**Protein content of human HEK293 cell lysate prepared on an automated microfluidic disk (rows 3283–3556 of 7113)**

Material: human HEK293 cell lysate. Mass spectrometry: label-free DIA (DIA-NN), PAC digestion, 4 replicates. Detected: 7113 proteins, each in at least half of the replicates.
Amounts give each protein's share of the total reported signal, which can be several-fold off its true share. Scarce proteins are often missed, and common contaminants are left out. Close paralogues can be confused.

rank,gene_name,accession,name,share (ppm)
3283,ZC3H4,Q9UPT8,Zinc finger CCCH domain-containing protein 4,31
3284,CC2D1A,Q6P1N0,Coiled-coil and C2 domain-containing protein 1A,31
3285,BOD1,Q96IK1,Biorientation of chromosomes in cell division protein 1,31
3286,GGA3,Q9NZ52,ADP-ribosylation factor-binding protein GGA3,31
3287,TELO2,Q9Y4R8,Telomere length regulation protein TEL2 homolog,31
3288,D2HGDH,Q8N465,"D-2-hydroxyglutarate dehydrogenase, mitochondrial",31
3289,MPHOSPH8,Q99549,M-phase phosphoprotein 8,31
3290,LRATD2,Q96KN1,Protein LRATD2,31
3291,TMEM126B,Q8IUX1,"Complex I assembly factor TMEM126B, mitochondrial",31
3292,DBT,P11182,"Lipoamide acyltransferase component of branched-chain alpha-keto acid dehydrogenase complex, mitochondrial",31
3293,SPAG5,Q96R06,Sperm-associated antigen 5,31
3294,SMAP1,Q8IYB5,Stromal membrane-associated protein 1,31
3295,AP3M1,Q9Y2T2,AP-3 complex subunit mu-1,31
3296,KAT7,O95251,Histone acetyltransferase KAT7,31
3297,LSS,P48449,Lanosterol synthase,31
3298,AP1G1,O43747,AP-1 complex subunit gamma-1,31
3299,GGH,Q92820,Gamma-glutamyl hydrolase,31
3300,TMEM131,Q92545,Transmembrane protein 131,31
3301,MECOM,Q03112,Histone-lysine N-methyltransferase MECOM,31
3302,DDAH2,O95865,Putative hydrolase DDAH2,31
3303,MYO1B,O43795,Unconventional myosin-Ib,31
3304,AIF1L,Q9BQI0,Allograft inflammatory factor 1-like,31
3305,C15orf39,Q6ZRI6,Uncharacterized protein C15orf39,31
3306,YEATS4,O95619,YEATS domain-containing protein 4,31
3307,SNX9,Q9Y5X1,Sorting nexin-9,31
3308,RPAP1,Q9BWH6,RNA polymerase II-associated protein 1,31
3309,HOOK2,Q96ED9,Protein Hook homolog 2,31
3310,COG3,Q96JB2,Conserved oligomeric Golgi complex subunit 3,30
3311,PDF,Q9HBH1,"Peptide deformylase, mitochondrial",30
3312,MAP7D1,Q3KQU3,MAP7 domain-containing protein 1,30
3313,APOOL,Q6UXV4,MICOS complex subunit MIC27,30
3314,CPS1,P31327,"Carbamoyl-phosphate synthase [ammonia], mitochondrial",30
3315,SNAP23,O00161,Synaptosomal-associated protein 23,30
3316,NIPSNAP3A,Q9UFN0,Protein NipSnap homolog 3A,30
3317,ZC3H13,Q5T200,Zinc finger CCCH domain-containing protein 13,30
3318,SEC61A2,Q9H9S3,Protein transport protein Sec61 subunit alpha isoform 2,30
3319,TRIAP1,O43715,TP53-regulated inhibitor of apoptosis 1,30
3320,PTK7,Q13308,Inactive tyrosine-protein kinase 7,30
3321,CSNK1D,P48730,Casein kinase I isoform delta,30
3322,RABL6,Q3YEC7,Rab-like protein 6,30
3323,PDP1,Q9P0J1,"[Pyruvate dehydrogenase [acetyl-transferring]]-phosphatase 1, mitochondrial",30
3324,GTPBP3,Q969Y2,"5-taurinomethyluridine-[tRNA] synthase subunit GTPB3, mitochondrial",30
3325,STX8,Q9UNK0,Syntaxin-8,30
3326,CYFIP2,Q96F07,Cytoplasmic FMR1-interacting protein 2,30
3327,SSU72,Q9NP77,RNA polymerase II subunit A C-terminal domain phosphatase SSU72,30
3328,APBA2,Q99767,Amyloid-beta A4 precursor protein-binding family A member 2,30
3329,KMT2A,Q03164,Histone-lysine N-methyltransferase 2A,30
3330,L3MBTL3,Q96JM7,Lethal(3)malignant brain tumor-like protein 3,30
3331,ITPK1,Q13572,Inositol-tetrakisphosphate 1-kinase,30
3332,AAMDC,Q9H7C9,Mth938 domain-containing protein,30
3333,COG2,Q14746,Conserved oligomeric Golgi complex subunit 2,30
3334,SEC24D,O94855,Protein transport protein Sec24D,30
3335,TRMT2A,Q8IZ69,tRNA (uracil-5-)-methyltransferase homolog A,30
3336,DCAF16,Q9NXF7,DDB1- and CUL4-associated factor 16,30
3337,MIER1,Q8N108,Mesoderm induction early response protein 1,30
3338,SSNA1,O43805,Microtubule nucleation factor SSNA1,30
3339,PRKCZ,Q05513,Protein kinase C zeta type,30
3340,SKA3,Q8IX90,Spindle and kinetochore-associated protein 3,30
3341,MGME1,Q9BQP7,Mitochondrial genome maintenance exonuclease 1,30
3342,ARHGAP22,Q7Z5H3,Rho GTPase-activating protein 22,30
3343,UTP20,O75691,Small subunit processome component 20 homolog,30
3344,MYO1D,O94832,Unconventional myosin-Id,30
3345,ZBTB10,Q96DT7,Zinc finger and BTB domain-containing protein 10,30
3346,WDR3,Q9UNX4,WD repeat-containing protein 3,30
3347,SUN2,Q9UH99,SUN domain-containing protein 2,30
3348,PNISR,Q8TF01,Arginine/serine-rich protein PNISR,30
3349,PDCD2L,Q9BRP1,Programmed cell death protein 2-like,30
3350,CDK2AP1,O14519,Cyclin-dependent kinase 2-associated protein 1,30
3351,AIDA,Q96BJ3,"Axin interactor, dorsalization-associated protein",30
3352,KPNA4,O00629,Importin subunit alpha-3,30
3353,HEXA,P06865,Beta-hexosaminidase subunit alpha,30
3354,PAPSS2,O95340,Bifunctional 3'-phosphoadenosine 5'-phosphosulfate synthase 2,30
3355,NUDT12,Q9BQG2,NAD-capped RNA hydrolase NUDT12,30
3356,RIPK1,Q13546,Receptor-interacting serine/threonine-protein kinase 1,30
3357,CWC22,Q9HCG8,Pre-mRNA-splicing factor CWC22 homolog,30
3358,PPIL2,Q13356,RING-type E3 ubiquitin-protein ligase PPIL2,30
3359,HMG20B,Q9P0W2,SWI/SNF-related matrix-associated actin-dependent regulator of chromatin subfamily E member 1-related,30
3360,EXOC4,Q96A65,Exocyst complex component 4,30
3361,OPA3,Q9H6K4,Optic atrophy 3 protein,30
3362,DGKA,P23743,Diacylglycerol kinase alpha,30
3363,TMEM160,Q9NX00,Transmembrane protein 160,30
3364,MACF1,Q9UPN3,"Microtubule-actin cross-linking factor 1, isoforms 1/2/3/4/5",30
3365,GOPC,Q9HD26,Golgi-associated PDZ and coiled-coil motif-containing protein,30
3366,PTGES2,Q9H7Z7,Prostaglandin E synthase 2,30
3367,RNF25,Q96BH1,E3 ubiquitin-protein ligase RNF25,30
3368,ARL2,P36404,ADP-ribosylation factor-like protein 2,30
3369,NARF,Q9UHQ1,Nuclear prelamin A recognition factor,30
3370,CCNB1,P14635,G2/mitotic-specific cyclin-B1,30
3371,HMOX1,P09601,Heme oxygenase 1,30
3372,RAP2A,P10114,Ras-related protein Rap-2a,30
3373,DNM2,P50570,Dynamin-2,30
3374,EXOSC1,Q9Y3B2,Exosome complex component CSL4,30
3375,SKIC2,Q15477,Superkiller complex protein 2,30
3376,PIP4K2C,Q8TBX8,Phosphatidylinositol 5-phosphate 4-kinase type-2 gamma,30
3377,SHOC2,Q9UQ13,Leucine-rich repeat protein SHOC-2,30
3378,POU2F1,P14859,"POU domain, class 2, transcription factor 1",30
3379,DAD1,P61803,Dolichyl-diphosphooligosaccharide--protein glycosyltransferase subunit DAD1,30
3380,KLC4,Q9NSK0,Kinesin light chain 4,30
3381,POFUT1,Q9H488,GDP-fucose protein O-fucosyltransferase 1,30
3382,PRKAA2,P54646,5'-AMP-activated protein kinase catalytic subunit alpha-2,30
3383,VPS33B,Q9H267,Vacuolar protein sorting-associated protein 33B,30
3384,CFAP36,Q96G28,Cilia- and flagella-associated protein 36,30
3385,YRDC,Q86U90,Threonylcarbamoyl-AMP synthase,30
3386,VPS13C,Q709C8,Intermembrane lipid transfer protein VPS13C,30
3387,CALCOCO2,Q13137,Calcium-binding and coiled-coil domain-containing protein 2,29
3388,CREBBP,Q92793,CREB-binding protein,29
3389,ARHGEF40,Q8TER5,Rho guanine nucleotide exchange factor 40,29
3390,DDX28,Q9NUL7,Probable ATP-dependent RNA helicase DDX28,29
3391,PPCS,Q9HAB8,Phosphopantothenate--cysteine ligase,29
3392,SNX4,O95219,Sorting nexin-4,29
3393,RUFY1,Q96T51,RUN and FYVE domain-containing protein 1,29
3394,ABHD11,Q8NFV4,sn-1-specific diacylglycerol lipase ABHD11,29
3395,TDP2,O95551,Tyrosyl-DNA phosphodiesterase 2,29
3396,PXMP2,Q9NR77,Peroxisomal membrane protein 2,29
3397,STK4,Q13043,Serine/threonine-protein kinase 4,29
3398,CHCHD6,Q9BRQ6,MICOS complex subunit MIC25,29
3399,MCUB,Q9NWR8,"Calcium uniporter regulatory subunit MCUb, mitochondrial",29
3400,CTSA,P10619,Lysosomal protective protein,29
3401,MPC1,Q9Y5U8,Mitochondrial pyruvate carrier 1,29
3402,DBR1,Q9UK59,Lariat debranching enzyme,29
3403,RFT1,Q96AA3,Man(5)GlcNAc(2)-PP-dolichol translocation protein RFT1,29
3404,PCTP,Q9UKL6,Phosphatidylcholine transfer protein,29
3405,ACOT8,O14734,Acyl-coenzyme A thioesterase 8,29
3406,TAF9B,Q9HBM6,Transcription initiation factor TFIID subunit 9B,29
3407,CHID1,Q9BWS9,Chitinase domain-containing protein 1,29
3408,PHYH,O14832,"Phytanoyl-CoA dioxygenase, peroxisomal",29
3409,ARL1,P40616,ADP-ribosylation factor-like protein 1,29
3410,ANKHD1,Q8IWZ3,Ankyrin repeat and KH domain-containing protein 1,29
3411,B3GAT3,O94766,Galactosylgalactosylxylosylprotein 3-beta-glucuronosyltransferase 3,29
3412,PRMT6,Q96LA8,Protein arginine N-methyltransferase 6,29
3413,ESS2,Q96DF8,Splicing factor ESS-2 homolog,29
3414,RPS6KA5,O75582,Ribosomal protein S6 kinase alpha-5,29
3415,AAGAB,Q6PD74,Alpha- and gamma-adaptin-binding protein p34,29
3416,XPC,Q01831,DNA repair protein complementing XP-C cells,29
3417,ATP6V1F,Q16864,V-type proton ATPase subunit F,29
3418,UBE4B,O95155,Ubiquitin conjugation factor E4 B,29
3419,MTMR1,Q13613,Phosphatidylinositol-3-phosphate phosphatase MTMR1,29
3420,TSC22D1,Q15714,TSC22 domain family protein 1,29
3421,PAGR1,Q9BTK6,PAXIP1-associated glutamate-rich protein 1,29
3422,YTHDC2,Q9H6S0,3'-5' RNA helicase YTHDC2,29
3423,LRWD1,Q9UFC0,Leucine-rich repeat and WD repeat-containing protein 1,29
3424,MRM3,Q9HC36,"rRNA methyltransferase 3, mitochondrial",29
3425,NSL1,Q96IY1,Kinetochore-associated protein NSL1 homolog,29
3426,SLAIN2,Q9P270,SLAIN motif-containing protein 2,29
3427,MCL1,Q07820,Induced myeloid leukemia cell differentiation protein Mcl-1,29
3428,TMSB15A,P0CG34,Thymosin beta-15A,29
3429,CLGN,O14967,Calmegin,29
3430,SRPK2,P78362,SRSF protein kinase 2,29
3431,DHX37,Q8IY37,Probable ATP-dependent RNA helicase DHX37,29
3432,TMEM115,Q12893,Transmembrane protein 115,29
3433,UFSP2,Q9NUQ7,Ufm1-specific protease 2,29
3434,CFAP298,P57076,Cilia- and flagella-associated protein 298,29
3435,RB1,P06400,Retinoblastoma-associated protein,29
3436,VWA8,A3KMH1,von Willebrand factor A domain-containing protein 8,29
3437,VPS52,Q8N1B4,Vacuolar protein sorting-associated protein 52 homolog,29
3438,IDI1,Q13907,Isopentenyl-diphosphate Delta-isomerase 1,29
3439,TEX264,Q9Y6I9,Testis-expressed protein 264,29
3440,GALM,Q96C23,Galactose mutarotase,29
3441,COPS5,Q92905,COP9 signalosome complex subunit 5,29
3442,DCUN1D1,Q96GG9,DCN1-like protein 1,29
3443,FNBP1,Q96RU3,Formin-binding protein 1,29
3444,STIM1,Q13586,Stromal interaction molecule 1,29
3445,AGAP3,Q96P47,"Arf-GAP with GTPase, ANK repeat and PH domain-containing protein 3",29
3446,ZIC2,O95409,Zinc finger protein ZIC 2,29
3447,DHX8,Q14562,ATP-dependent RNA helicase DHX8,29
3448,MED25,Q71SY5,Mediator of RNA polymerase II transcription subunit 25,29
3449,FN3KRP,Q9HA64,Ketosamine-3-kinase,29
3450,RIPK4,P57078,Receptor-interacting serine/threonine-protein kinase 4,29
3451,SPC25,Q9HBM1,Kinetochore protein Spc25,29
3452,PRMT7,Q9NVM4,Protein arginine N-methyltransferase 7,29
3453,LCMT1,Q9UIC8,Leucine carboxyl methyltransferase 1,29
3454,TBK1,Q9UHD2,Serine/threonine-protein kinase TBK1,29
3455,GOLPH3L,Q9H4A5,Golgi phosphoprotein 3-like,29
3456,ORC6,Q9Y5N6,Origin recognition complex subunit 6,28
3457,ACSF2,Q96CM8,"Medium-chain acyl-CoA ligase ACSF2, mitochondrial",28
3458,FOXRED2,Q8IWF2,FAD-dependent oxidoreductase domain-containing protein 2,28
3459,SMC6,Q96SB8,Structural maintenance of chromosomes protein 6,28
3460,OVCA2,Q8WZ82,Esterase OVCA2,28
3461,CEP350,Q5VT06,Centrosome-associated protein 350,28
3462,MDP1,Q86V88,Magnesium-dependent phosphatase 1,28
3463,PPM1A,P35813,Protein phosphatase 1A,28
3464,ENO3,P13929,Beta-enolase,28
3465,STAU2,Q9NUL3,Double-stranded RNA-binding protein Staufen homolog 2,28
3466,PATZ1,Q9HBE1,"POZ-, AT hook-, and zinc finger-containing protein 1",28
3467,RAB11FIP1,Q6WKZ4,Rab11 family-interacting protein 1,28
3468,ARSB,P15848,Arylsulfatase B,28
3469,PANK4,Q9NVE7,4'-phosphopantetheine phosphatase,28
3470,PANK1,Q8TE04,Pantothenate kinase 1,28
3471,MTFP1,Q9UDX5,Mitochondrial fission process protein 1,28
3472,MAP4K4,O95819,Mitogen-activated protein kinase kinase kinase kinase 4,28
3473,QSOX2,Q6ZRP7,Sulfhydryl oxidase 2,28
3474,VPS37B,Q9H9H4,Vacuolar protein sorting-associated protein 37B,28
3475,MRFAP1,Q9Y605,MORF4 family-associated protein 1,28
3476,RBM5,P52756,RNA-binding protein 5,28
3477,YIF1B,Q5BJH7,Protein YIF1B,28
3478,RBM33,Q96EV2,RNA-binding protein 33,28
3479,C9orf40,Q8IXQ3,Uncharacterized protein C9orf40,28
3480,TBC1D9B,Q66K14,TBC1 domain family member 9B,28
3481,VAMP4,O75379,Vesicle-associated membrane protein 4,28
3482,ABI2,Q9NYB9,Abl interactor 2,28
3483,TRMT61A,Q96FX7,tRNA (adenine(58)-N(1))-methyltransferase catalytic subunit TRMT61A,28
3484,PHF2,O75151,Lysine-specific demethylase PHF2,28
3485,SEPTIN8,Q92599,Septin-8,28
3486,SPTLC2,O15270,Serine palmitoyltransferase 2,28
3487,EXOC1,Q9NV70,Exocyst complex component 1,28
3488,AGPAT1,Q99943,1-acyl-sn-glycerol-3-phosphate acyltransferase alpha,28
3489,DIXDC1,Q155Q3,Dixin,28
3490,COG1,Q8WTW3,Conserved oligomeric Golgi complex subunit 1,28
3491,KIAA0319L,Q8IZA0,Dyslexia-associated protein KIAA0319-like protein,28
3492,PLBD2,Q8NHP8,Putative phospholipase B-like 2,28
3493,MEMO1,Q9Y316,Protein MEMO1,28
3494,ASDURF,L0R819,ASNSD1 upstream open reading frame protein,28
3495,ATP6V1H,Q9UI12,V-type proton ATPase subunit H,28
3496,STK38,Q15208,Serine/threonine-protein kinase 38,28
3497,APP,P05067,Amyloid-beta precursor protein,28
3498,FRA10AC1,Q70Z53,Protein FRA10AC1,28
3499,NME6,O75414,Nucleoside diphosphate kinase 6,28
3500,TP53RK,Q96S44,EKC/KEOPS complex subunit TP53RK,28
3501,PCYOX1,Q9UHG3,Prenylcysteine oxidase 1,28
3502,FCN1,O00602,Ficolin-1,28
3503,RHOT1,Q8IXI2,Mitochondrial Rho GTPase 1,28
3504,CBL,P22681,E3 ubiquitin-protein ligase CBL,28
3505,RACGAP1,Q9H0H5,Rac GTPase-activating protein 1,28
3506,RAI14,Q9P0K7,Ankycorbin,28
3507,FBXO10,Q9UK96,F-box only protein 10,28
3508,SPR,P35270,Sepiapterin reductase,28
3509,NME4,O00746,"Nucleoside diphosphate kinase, mitochondrial",28
3510,CKS2,P33552,Cyclin-dependent kinases regulatory subunit 2,28
3511,C11orf68,Q9H3H3,UPF0696 protein C11orf68,28
3512,SIRT6,Q8N6T7,NAD-dependent protein deacylase sirtuin-6,28
3513,DDA1,Q9BW61,DET1- and DDB1-associated protein 1,28
3514,BCAT1,P54687,"Branched-chain-amino-acid aminotransferase, cytosolic",28
3515,STARD7,Q9NQZ5,"StAR-related lipid transfer protein 7, mitochondrial",28
3516,NSUN5,Q96P11,28S rRNA (cytosine-C(5))-methyltransferase,28
3517,TPRKB,Q9Y3C4,EKC/KEOPS complex subunit TPRKB,28
3518,THEM6,Q8WUY1,Protein THEM6,28
3519,TDP1,Q9NUW8,Tyrosyl-DNA phosphodiesterase 1,28
3520,ECSIT,Q9BQ95,"Evolutionarily conserved signaling intermediate in Toll pathway, mitochondrial",28
3521,AKAP8,O43823,A-kinase anchor protein 8,28
3522,DHRS4,Q9BTZ2,Dehydrogenase/reductase SDR family member 4,28
3523,SLC27A4,Q6P1M0,Long-chain fatty acid transport protein 4,28
3524,RNF126,Q9BV68,E3 ubiquitin-protein ligase RNF126,28
3525,GGA2,Q9UJY4,ADP-ribosylation factor-binding protein GGA2,28
3526,DHX35,Q9H5Z1,Probable ATP-dependent RNA helicase DHX35,28
3527,RETREG3,Q86VR2,Reticulophagy regulator 3,28
3528,WDR83,Q9BRX9,WD repeat domain-containing protein 83,28
3529,PURB,Q96QR8,Transcriptional regulator protein Pur-beta,28
3530,CUEDC2,Q9H467,CUE domain-containing protein 2,28
3531,RNF114,Q9Y508,E3 ubiquitin-protein ligase RNF114,28
3532,PML,P29590,Protein PML,28
3533,REPIN1,Q9BWE0,DNA-binding protein REPIN1,28
3534,SRGAP2,O75044,SLIT-ROBO Rho GTPase-activating protein 2,27
3535,THUMPD3,Q9BV44,tRNA (guanine(6)-N(2))-methyltransferase THUMP3,27
3536,TMEM67,Q5HYA8,Meckelin,27
3537,NARS2,Q96I59,Asparaginyl-tRNA synthetase,27
3538,MSH3,P20585,DNA mismatch repair protein Msh3,27
3539,SDC2,P34741,Syndecan-2,27
3540,TBL1XR1,Q9BZK7,F-box-like/WD repeat-containing protein TBL1XR1,27
3541,KLRG2,A4D1S0,Killer cell lectin-like receptor subfamily G member 2,27
3542,SLBP,Q14493,Histone RNA hairpin-binding protein,27
3543,MYO1E,Q12965,Unconventional myosin-Ie,27
3544,CASP7,P55210,Caspase-7,27
3545,GOLGA3,Q08378,Golgin subfamily A member 3,27
3546,PHIP,Q8WWQ0,PH-interacting protein,27
3547,HBS1L,Q9Y450,HBS1-like protein,27
3548,AGTRAP,Q6RW13,Type-1 angiotensin II receptor-associated protein,27
3549,MAIP1,Q8WWC4,"m-AAA protease-interacting protein 1, mitochondrial",27
3550,DHX57,Q6P158,Putative ATP-dependent RNA helicase DHX57,27
3551,KIF1A,Q12756,Kinesin-like protein KIF1A,27
3552,NISCH,Q9Y2I1,Nischarin,27
3553,CHCHD1,Q96BP2,Small ribosomal subunit protein mS37,27
3554,PACS2,Q86VP3,Phosphofurin acidic cluster sorting protein 2,27
3555,CEP43,O95684,Centrosomal protein 43,27
3556,F11R,Q9Y624,Junctional adhesion molecule A,27